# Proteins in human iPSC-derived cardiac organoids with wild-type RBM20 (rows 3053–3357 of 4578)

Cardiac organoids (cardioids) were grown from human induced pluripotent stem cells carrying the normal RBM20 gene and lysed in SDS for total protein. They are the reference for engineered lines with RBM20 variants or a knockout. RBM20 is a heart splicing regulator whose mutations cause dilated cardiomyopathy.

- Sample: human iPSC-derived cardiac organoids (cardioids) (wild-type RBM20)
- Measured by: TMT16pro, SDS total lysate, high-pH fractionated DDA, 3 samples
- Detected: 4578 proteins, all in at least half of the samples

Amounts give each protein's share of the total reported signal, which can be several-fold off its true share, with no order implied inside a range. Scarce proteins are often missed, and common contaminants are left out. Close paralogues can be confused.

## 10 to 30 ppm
Phospholipid-transporting ATPase ABCA1 (ABCA1) [O95477]; ATP-binding cassette sub-family D member 1 (ABCD1) [P33897]; Short/branched chain specific acyl-CoA dehydrogenase, mitochondrial (ACADSB) [P45954]; Long-chain-fatty-acid--CoA ligase 4 (ACSL4) [O60488]; Beta-centractin (ACTR1B) [P42025]; A disintegrin and metalloproteinase with thrombospondin motifs 1 (ADAMTS1) [Q9UHI8]; Adhesion G protein-coupled receptor A3 (ADGRA3) [Q8IWK6]; Protein argonaute-2 (AGO2) [Q9UKV8]; Protein argonaute-3 (AGO3) [Q9H9G7]; RAC-beta serine/threonine-protein kinase (AKT2) [P31751]; Dolichyl-phosphate beta-glucosyltransferase (ALG5) [Q9Y673]; Anaphase-promoting complex subunit 1 (ANAPC1) [Q9H1A4]; Angiopoietin-related protein 6 (ANGPTL6) [Q8NI99]; Ankyrin repeat domain-containing protein 13A (ANKRD13A) [Q8IZ07].
AP-3 complex subunit mu-1 (AP3M1) [Q9Y2T2]; Arf-GAP with Rho-GAP domain, ANK repeat and PH domain-containing protein 1 (ARAP1) [Q96P48]; ADP-ribosylation factor 5 (ARF5) [P84085]; Arfaptin-1 (ARFIP1) [P53367]; Rho GTPase-activating protein 28 (ARHGAP28) [Q9P2N2]; ADP-ribosylation factor-like protein 6-interacting protein 6 (ARL6IP6) [Q8N6S5]; Armadillo repeat-containing protein 6 (ARMC6) [Q6NXE6]; Asialoglycoprotein receptor 1 (ASGR1) [P07306]; Outer mitochondrial transmembrane helix translocase (ATAD1) [Q8NBU5]; Ubiquitin-like modifier-activating enzyme ATG7 (ATG7) [O95352]; Autophagy-related protein 9A (ATG9A) [Q7Z3C6]; Phospholipid-transporting ATPase IG (ATP11C) [Q8NB49]; V-type proton ATPase subunit H (ATP6V1H) [Q9UI12]; Copper-transporting ATPase 1 (ATP7A) [Q04656].
Probable phospholipid-transporting ATPase IIA (ATP9A) [O75110]; Beta-1,4-galactosyltransferase 4 (B4GALT4) [O60513]; BAG family molecular chaperone regulator 5 (BAG5) [Q9UL15]; Cholinesterase (BCHE) [P06276]; Bleomycin hydrolase (BLMH) [Q13867]; Serine hydrolase BPHL (BPHL) [Q86WA6]; Bromodomain-containing protein 1 (BRD1) [O95696]; BRI3-binding protein (BRI3BP) [Q8WY22]; Glycoprotein-N-acetylgalactosamine 3-beta-galactosyltransferase 1 (C1GALT1) [Q9NS00]; C2 domain-containing protein 5 (C2CD5) [Q86YS7]; Zinc finger protein castor homolog 1 (CASZ1) [Q86V15]; Carbonyl reductase [NADPH] 1 (CBR1) [P16152]; Coiled-coil domain-containing protein 91 (CCDC91) [Q7Z6B0]; Ceramide synthase 2 (CERS2) [Q96G23].
Cocaine esterase (CES2) [O00748]; Chromodomain-helicase-DNA-binding protein 1-like (CHD1L) [Q86WJ1]; Probable cytosolic iron-sulfur protein assembly protein CIAO1 (CIAO1) [O76071]; CKLF-like MARVEL transmembrane domain-containing protein 4 (CMTM4) [Q8IZR5]; Cytochrome c oxidase assembly factor 3 homolog, mitochondrial (COA3) [Q9Y2R0]; Conserved oligomeric Golgi complex subunit 3 (COG3) [Q96JB2]; Procollagen galactosyltransferase 2 (COLGALT2) [Q8IYK4]; Ubiquinone biosynthesis O-methyltransferase, mitochondrial (COQ3) [Q9NZJ6]; Ubiquinone biosynthesis monooxygenase COQ6, mitochondrial (COQ6) [Q9Y2Z9]; Atypical kinase COQ8A, mitochondrial (COQ8A) [Q8NI60]; Coronin-1B (CORO1B) [Q9BR76]; Coronin-2B (CORO2B) [Q9UQ03]; Coronin-7 (CORO7) [P57737]; Cytochrome c oxidase assembly protein COX20, mitochondrial (COX20) [Q5RI15].
Cytochrome c oxidase subunit 6B1 (COX6B1) [P14854]; Cleavage and polyadenylation specificity factor subunit 3 (CPSF3) [Q9UKF6]; Carnitine O-palmitoyltransferase 1, muscle isoform (CPT1B) [Q92523]; Protein disulfide isomerase CRELD2 (CRELD2) [Q6UXH1]; Cleavage stimulation factor subunit 2 (CSTF2) [P33240]; C-terminal-binding protein 1 (CTBP1) [Q13363]; Cytochrome b-245 chaperone 1 (CYBC1) [Q9BQA9]; Cytochrome P450 7B1 (CYP7B1) [O75881]; DDB1- and CUL4-associated factor 13 (DCAF13) [Q9NV06]; ATP-dependent DNA/RNA helicase DHX36 (DHX36) [Q9H2U1]; Probable ATP-dependent RNA helicase DHX37 (DHX37) [Q8IY37]; Dynein axonemal assembly factor 10 (DNAAF10) [Q96MX6]; DnaJ homolog subfamily C member 25 (DNAJC25) [Q9H1X3]; Dynamin-1 (DNM1) [Q05193].
DNA (cytosine-5)-methyltransferase 1 (DNMT1) [P26358]; Zinc finger protein ubi-d4 (DPF2) [Q92785]; Probable C-mannosyltransferase DPY19L4 (DPY19L4) [Q7Z388]; Developmentally-regulated GTP-binding protein 2 (DRG2) [P55039]; D-aminoacyl-tRNA deacylase 1 (DTD1) [Q8TEA8]; Ethylmalonyl-CoA decarboxylase (ECHDC1) [Q9NTX5]; Enoyl-CoA delta isomerase 1, mitochondrial (ECI1) [P42126]; Pikachurin (EGFLAM) [Q63HQ2]; Eukaryotic translation initiation factor 6 (EIF6) [P56537]; Elongin-C (ELOC) [Q15369]; Elongator complex protein 3 (ELP3) [Q9H9T3]; ER membrane protein complex subunit 8 (EMC8) [O43402]; Band 4.1-like protein 1 (EPB41L1) [Q9H4G0]; Ephrin type-A receptor 3 (EPHA3) [P29320].
General transcription and DNA repair factor IIH helicase/translocase subunit XPB (ERCC3) [P19447]; Exosome complex component RRP41 (EXOSC4) [Q9NPD3]; Exostosin-2 (EXT2) [Q93063]; Exostosin-like 3 (EXTL3) [O43909]; Acyl-CoA (8-3)-desaturase (FADS1) [O60427]; Protein FAM210A (FAM210A) [Q96ND0]; Protein FAM234A (FAM234A) [Q9H0X4]; Protein FAM91A1 (FAM91A1) [Q658Y4]; F-box only protein 38 (FBXO38) [Q6PIJ6]; Peptidyl-prolyl cis-trans isomerase FKBP3 (FKBP3) [Q00688]; Ketosamine-3-kinase (FN3KRP) [Q9HA64]; Formin-binding protein 1 (FNBP1) [Q96RU3]; Ferric-chelate reductase 1 (FRRS1) [Q6ZNA5]; Polypeptide N-acetylgalactosaminyltransferase 16 (GALNT16) [Q8N428].
GRIP and coiled-coil domain-containing protein 2 (GCC2) [Q8IWJ2]; Rab GDP dissociation inhibitor alpha (GDI1) [P31150]; GDNF family receptor alpha-1 (GFRA1) [P56159]; GH3 domain-containing protein (GHDC) [Q8N2G8]; Gap junction alpha-1 protein (GJA1) [P17302]; Glyoxalase domain-containing protein 4 (GLOD4) [Q9HC38]; Ganglioside GM2 activator (GM2A) [P17900]; Gasdermin-E (GSDME) [O60443]; General transcription factor 3C polypeptide 3 (GTF3C3) [Q9Y5Q9]; Guanylate kinase (GUK1) [Q16774]; Factor VII-activating protease (HABP2) [Q14520]; Huntingtin-interacting protein 1-related protein (HIP1R) [O75146]; Helicase-like transcription factor (HLTF) [Q14527]; Protein Hook homolog 2 (HOOK2) [Q96ED9].
17-beta-hydroxysteroid dehydrogenase type 2 (HSD17B2) [P37059]; Heat shock protein beta-7 (HSPB7) [Q9UBY9]; Hsp70-binding protein 1 (HSPBP1) [Q9NZL4]; Serine protease HTRA2, mitochondrial (HTRA2) [O43464]; Huntingtin (HTT) [P42858]; Ubiquitin-like protein ISG15 (ISG15) [P05161]; Protein JTB (JTB) [O76095]; Lysine-specific demethylase 2A (KDM2A) [Q9Y2K7]; Lysine-specific demethylase 3B (KDM3B) [Q7LBC6]; Lysine-specific demethylase 5B (KDM5B) [Q9UGL1]; Kinesin-like protein KIF21A (KIF21A) [Q7Z4S6]; Leucine--tRNA ligase, mitochondrial (LARS2) [Q15031]; LIM and SH3 domain protein 1 (LASP1) [Q14847]; Leucine carboxyl methyltransferase 1 (LCMT1) [Q9UIC8].
Lipid droplet-associated hydrolase (LDAH) [Q9H6V9]; Low-density lipoprotein receptor (LDLR) [P01130]; Endothelial lipase (LIPG) [Q9Y5X9]; Latent-transforming growth factor beta-binding protein 3 (LTBP3) [Q9NS15]; Melanoma-associated antigen D1 (MAGED1) [Q9Y5V3]; Lysosomal alpha-mannosidase (MAN2B1) [O00754]; Dual specificity mitogen-activated protein kinase kinase 7 (MAP2K7) [O14733]; Myc-associated zinc finger protein (MAZ) [P56270]; Methylcrotonoyl-CoA carboxylase subunit alpha, mitochondrial (MCCC1) [Q96RQ3]; Mini-chromosome maintenance complex-binding protein (MCMBP) [Q9BTE3]; Chromatin modification-related protein MEAF6 (MEAF6) [Q9HAF1]; Meteorin-like protein (METRNL) [Q641Q3]; Microfibrillar-associated protein 2 (MFAP2) [P55001]; Mitochondrial dynamics protein MIEF1 (MIEF1) [Q9NQG6].
GATOR2 complex protein MIOS (MIOS) [Q9NXC5]; Target of rapamycin complex subunit LST8 (MLST8) [Q9BVC4]; Methylmalonic aciduria type A protein, mitochondrial (MMAA) [Q8IVH4]; Corrinoid adenosyltransferase MMAB (MMAB) [Q96EY8]; Adenylyltransferase and sulfurtransferase MOCS3 (MOCS3) [O95396]; M-phase phosphoprotein 8 (MPHOSPH8) [Q99549]; Myosin phosphatase Rho-interacting protein (MPRIP) [Q6WCQ1]; 3-mercaptopyruvate sulfurtransferase (MPST) [P25325]; Large ribosomal subunit protein uL2m (MRPL2) [Q5T653]; Large ribosomal subunit protein bL20m (MRPL20) [Q9BYC9]; Large ribosomal subunit protein uL3m (MRPL3) [P09001]; Large ribosomal subunit protein mL39 (MRPL39) [Q9NYK5]; Large ribosomal subunit protein mL40 (MRPL40) [Q9NQ50]; Large ribosomal subunit protein mL45 (MRPL45) [Q9BRJ2].
Small ribosomal subunit protein uS11m (MRPS11) [P82912]; Unconventional myosin-Vb (MYO5B) [Q9ULV0]; Myocardial zonula adherens protein (MYZAP) [P0CAP1]; Nucleus accumbens-associated protein 1 (NACC1) [Q96RE7]; Bifunctional heparan sulfate N-deacetylase/N-sulfotransferase 1 (NDST1) [P52848]; NADH dehydrogenase [ubiquinone] 1 beta subcomplex subunit 4 (NDUFB4) [O95168]; Nuclear envelope integral membrane protein 1 (NEMP1) [O14524]; Nuclear factor of activated T-cells, cytoplasmic 1 (NFATC1) [O95644]; Nuclear factor 1 A-type (NFIA) [Q12857]; Nuclear factor NF-kappa-B p105 subunit (NFKB1) [P19838]; Neuroguidin (NGDN) [Q8NEJ9]; 60S ribosomal export protein NMD3 (NMD3) [Q96D46]; Polynucleotide 5'-hydroxyl-kinase NOL9 (NOL9) [Q5SY16]; Ribosome biogenesis protein NOP53 (NOP53) [Q9NZM5].
Endonuclease III-like protein 1 (NTHL1) [P78549]; Nucleobindin-2 (NUCB2) [P80303]; NudC domain-containing protein 1 (NUDCD1) [Q96RS6]; Nuclear valosin-containing protein-like (NVL) [O15381]; Prolyl 3-hydroxylase 2 (P3H2) [Q8IVL5]; Protein kinase C and casein kinase substrate in neurons protein 3 (PACSIN3) [Q9UKS6]; Serine/threonine-protein kinase PAK 4 (PAK4) [O96013]; Poly(rC)-binding protein 2 (PCBP2) [Q15366]; Phosducin-like protein 3 (PDCL3) [Q9H2J4]; cGMP-inhibited 3',5'-cyclic phosphodiesterase 3A (PDE3A) [Q14432]; Platelet-derived growth factor D (PDGFD) [Q9GZP0]; Platelet-derived growth factor receptor alpha (PDGFRA) [P16234]; Pyridoxal kinase (PDXK) [O00764]; GPI inositol-deacylase (PGAP1) [Q75T13].
Lysine-specific demethylase PHF2 (PHF2) [O75151]; Phosphorylase b kinase regulatory subunit alpha, liver isoform (PHKA2) [P46019]; Phytanoyl-CoA dioxygenase, peroxisomal (PHYH) [O14832]; Phosphatidylinositol 4-kinase alpha (PI4KA) [P42356]; Progesterone-induced-blocking factor 1 (PIBF1) [Q8WXW3]; GPI-anchor transamidase component PIGU (PIGU) [Q9H490]; GPI alpha-1,4-mannosyltransferase I, stabilizing subunit (PIGX) [Q8TBF5]; Type 2 phosphatidylinositol 4,5-bisphosphate 4-phosphatase (PIP4P2) [Q8N4L2]; Membrane-associated phosphatidylinositol transfer protein 1 (PITPNM1) [O00562]; Extracellular tyrosine-protein kinase PKDCC (PKDCC) [Q504Y2]; Phospholipase B-like 1 (PLBD1) [Q6P4A8]; Phospholipid scramblase 3 (PLSCR3) [Q9NRY6]; Plexin domain-containing protein 2 (PLXDC2) [Q6UX71]; Plexin-B1 (PLXNB1) [O43157].
RNA-binding protein PNO1 (PNO1) [Q9NRX1]; DNA-directed RNA polymerases I and III subunit RPAC1 (POLR1C) [O15160]; Peptidyl-prolyl cis-trans isomerase H (PPIH) [O43447]; Inositol hexakisphosphate and diphosphoinositol-pentakisphosphate kinase 2 (PPIP5K2) [O43314]; Neurabin-2 (PPP1R9B) [Q96SB3]; Protein kinase C delta type (PRKCD) [Q05655]; Presenilin-1 (PSEN1) [P49768]; Phosphatidylserine synthase 2 (PTDSS2) [Q9BVG9]; Receptor-type tyrosine-protein phosphatase S (PTPRS) [Q13332]; Ras-related protein Rab-25 (RAB25) [P57735]; Ras-related protein Rab-34 (RAB34) [Q9BZG1]; Ras-related protein Rab-43 (RAB43) [Q86YS6]; Ras-related protein Rab-4A (RAB4A) [P20338]; Ras-related protein Rab-5B (RAB5B) [P61020].
Ral GTPase-activating protein subunit beta (RALGAPB) [Q86X10]; Putative RNA-binding protein 15B (RBM15B) [Q8NDT2]; RNA-binding protein 45 (RBM45) [Q8IUH3]; Transcription factor p65 (RELA) [Q04206]; Receptor-interacting serine/threonine-protein kinase 1 (RIPK1) [Q13546]; E3 ubiquitin ligase RNF121 (RNF121) [Q9H920]; Small ribosomal subunit protein eS12 (RPS12) [P25398]; Regulatory-associated protein of mTOR (RPTOR) [Q8N122]; GTP-binding protein RAD (RRAD) [P55042]; Histone deacetylase complex subunit SAP130 (SAP130) [Q9H0E3]; Scavenger receptor class B member 1 (SCARB1) [Q8WTV0]; Sec1 family domain-containing protein 2 (SCFD2) [Q8WU76]; Sterol carrier protein 2 (SCP2) [P22307]; Secernin-1 (SCRN1) [Q12765].
SCY1-like protein 2 (SCYL2) [Q6P3W7]; Syntenin-1 (SDCBP) [O00560]; Methanethiol oxidase (SELENBP1) [Q13228]; SHC-transforming protein 1 (SHC1) [P29353]; Sigma non-opioid intracellular receptor 1 (SIGMAR1) [Q99720]; Solute carrier family 15 member 4 (SLC15A4) [Q8N697]; Long-chain fatty acid transport protein 4 (SLC27A4) [Q6P1M0]; Solute carrier family 28 member 3 (SLC28A3) [Q9HAS3]; Zinc transporter 7 (SLC30A7) [Q8NEW0]; Equilibrative nucleobase transporter 1 (SLC43A3) [Q8NBI5]; High affinity cationic amino acid transporter 1 (SLC7A1) [P30825]; Mothers against decapentaplegic homolog 3 (SMAD3) [P84022]; Structural maintenance of chromosomes protein 5 (SMC5) [Q8IY18]; Small nuclear ribonucleoprotein Sm D1 (SNRPD1) [P62314].
Spastin (SPAST) [Q9UBP0]; Spindlin-1 (SPIN1) [Q9Y657]; SPRY domain-containing protein 7 (SPRYD7) [Q5W111]; SLIT-ROBO Rho GTPase-activating protein 2 (SRGAP2) [O75044]; Serine/arginine repetitive matrix protein 1 (SRRM1) [Q8IYB3]; Serine/arginine-rich splicing factor 12 (SRSF12) [Q8WXF0]; Serine/arginine-rich splicing factor 5 (SRSF5) [Q13243]; CMP-N-acetylneuraminate-beta-galactosamide-alpha-2,3-sialyltransferase 4 (ST3GAL4) [Q11206]; Cohesin subunit SA-2 (STAG2) [Q8N3U4]; Signal transducer and activator of transcription 6 (STAT6) [P42226]; Serine/threonine-protein kinase 24 (STK24) [Q9Y6E0]; Stathmin (STMN1) [P16949]; Syntaxin-16 (STX16) [O14662]; Syntaxin-binding protein 6 (STXBP6) [Q8NFX7].
Sulfite oxidase, mitochondrial (SUOX) [P51687]; Switch-associated protein 70 (SWAP70) [Q9UH65]; Synaptojanin-2-binding protein (SYNJ2BP) [P57105]; Transcription initiation factor TFIID subunit 5 (TAF5) [Q15542]; Antigen peptide transporter 1 (TAP1) [Q03518]; Antigen peptide transporter 2 (TAP2) [Q03519]; Tapasin (TAPBP) [O15533]; Tubulin-specific chaperone D (TBCD) [Q9BTW9]; Thromboxane-A synthase (TBXAS1) [P24557]; Transcription elongation factor, mitochondrial (TEFM) [Q96QE5]; Transforming growth factor beta-2 proprotein (TGFB2) [P61812]; tRNA (guanine(6)-N(2))-methyltransferase THUMP3 (THUMPD3) [Q9BV44]; Triokinase/FMN cyclase (TKFC) [Q3LXA3]; Transmembrane 9 superfamily member 1 (TM9SF1) [O15321].
Translation machinery-associated protein 16 (TMA16) [Q96EY4]; Transmembrane and coiled-coil domain-containing protein 3 (TMCO3) [Q6UWJ1]; Transmembrane protein 45A (TMEM45A) [Q9NWC5]; Proton-transporting V-type ATPase complex assembly regulator TMEM9 (TMEM9) [Q9P0T7]; Tropomodulin-3 (TMOD3) [Q9NYL9]; Protein O-mannosyl-transferase TMTC4 (TMTC4) [Q5T4D3]; Troponin C, slow skeletal and cardiac muscles (TNNC1) [P63316]; Transportin-2 (TNPO2) [O14787]; Target of EGR1 protein 1 (TOE1) [Q96GM8]; Protein-tyrosine sulfotransferase 1 (TPST1) [O60507]; Translationally-controlled tumor protein (TPT1) [P13693]; E3 ubiquitin-protein ligase TRIM63 (TRIM63) [Q969Q1]; Elongation factor Ts, mitochondrial (TSFM) [P43897]; Tetraspanin-18 (TSPAN18) [Q96SJ8].
Tetraspanin-3 (TSPAN3) [O60637]; Pre-rRNA-processing protein TSR1 homolog (TSR1) [Q2NL82]; Tetratricopeptide repeat protein 13 (TTC13) [Q8NBP0]; Tetratricopeptide repeat protein 7B (TTC7B) [Q86TV6]; Tubulin beta-2A chain (TUBB2A) [Q13885]; Golgi apparatus membrane protein TVP23 homolog B (TVP23B) [Q9NYZ1]; Ubiquitin-associated domain-containing protein 2 (UBAC2) [Q8NBM4]; Ubiquitin-associated protein 2-like (UBAP2L) [Q14157]; Ubiquitin-conjugating enzyme E2 N (UBE2N) [P61088]; Ubiquitin conjugation factor E4 A (UBE4A) [Q14139]; Ubiquitin carboxyl-terminal hydrolase isozyme L5 (UCHL5) [Q9Y5K5]; Uridine-cytidine kinase-like 1 (UCKL1) [Q9NWZ5]; Ubiquitin carboxyl-terminal hydrolase 25 (USP25) [Q9UHP3]; UDP-glucuronic acid decarboxylase 1 (UXS1) [Q8NBZ7].
Vezatin (VEZT) [Q9HBM0]; Spermatogenesis-defective protein 39 homolog (VIPAS39) [Q9H9C1]; Vacuolar protein sorting-associated protein 8 homolog (VPS8) [Q8N3P4]; Vesicle transport through interaction with t-SNAREs homolog 1A (VTI1A) [Q96AJ9]; WASH complex subunit 2A (WASHC2A) [Q641Q2]; WD repeat-containing protein 37 (WDR37) [Q9Y2I8]; WD repeat domain phosphoinositide-interacting protein 3 (WDR45B) [Q5MNZ6]; WD repeat-containing protein 81 (WDR81) [Q562E7]; Palmitoyltransferase ZDHHC20 (ZDHHC20) [Q5W0Z9]; Zinc finger protein 384 (ZNF384) [Q8TF68]; Zyxin (ZYX) [Q15942].